Chaperone protein DnaK (dnaK) in Clostridioides difficile [Q182E8]

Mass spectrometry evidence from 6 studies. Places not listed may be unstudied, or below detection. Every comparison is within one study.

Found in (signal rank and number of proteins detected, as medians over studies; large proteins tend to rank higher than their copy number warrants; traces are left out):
• cultured cells (Clostridioides difficile with Agathobacter rectalis) | rank 57 of 1700 (1 study)
• spores | rank 69 of 1100 (1 study)
• cultured cells | rank 120 of 1600 (3 studies, 98 to 130)

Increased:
• co-culture with Bifidobacterium longum (separated by transwell membrane, 10 h) vs monoculture [Clostridioides difficile ATCC 9689 cells grown in RCM medium in a transwell bottom chamber]: 1.7x (n=4)
• co-culture with Agathobacter rectalis vs mono-culture [Clostridioides difficile 630 grown anaerobically in mGAM medium]: 2.3x (n=4)

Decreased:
• spores vs vegetative cells [spores of Clostridioides difficile 630 vs vegetative cells of Clostridioides difficile 630 grown in culture]: 2.4x (n=3)